# cstA (Carbon starvation protein CstA) in Pseudomonas putida

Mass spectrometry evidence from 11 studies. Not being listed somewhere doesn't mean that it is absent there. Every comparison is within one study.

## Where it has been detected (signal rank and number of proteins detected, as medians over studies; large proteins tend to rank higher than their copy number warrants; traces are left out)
cultured cells [rank 690 of 1900 (10 studies, middle half 640 to 870)]

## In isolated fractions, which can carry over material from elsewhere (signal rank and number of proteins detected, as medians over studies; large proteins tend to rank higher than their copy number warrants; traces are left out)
cultured cells, membranes [rank 320 of 2400 (1 study)]

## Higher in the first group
Pseudomonas putida KT2440 wild-type strain cultures | acetate vs glucose as carbon source | 3.6x (n=3)

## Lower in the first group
genome-reduced Pseudomonas putida KT2440 SEM1.4 cells grown on acetate minimal medium | acetate-evolved clone vs parental strain, both grown in 100 mM acetate | 2.2x (n=4)